# Chic1 (Cysteine-rich hydrophobic domain-containing protein 1), Mus musculus

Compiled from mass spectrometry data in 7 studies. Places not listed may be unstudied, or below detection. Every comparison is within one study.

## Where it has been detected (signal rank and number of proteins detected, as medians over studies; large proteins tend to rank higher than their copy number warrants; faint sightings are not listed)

• pancreatic islets — #3000 of 8400 (3 studies, 2400 to 3400)
• brain — #3800 of 7600 (2 studies, 3100 to 4500)

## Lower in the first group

• CMTR1 conditional knockout (Emx1-Cre) vs wild type — hippocampus of 10-week-old male mice — 1.6x (n=4)
• Ndufs4 knockout vs non-targeting control — allograft tumors of mouse melanoma cells grown in C57BL/6 mice — 2.2x (n=4)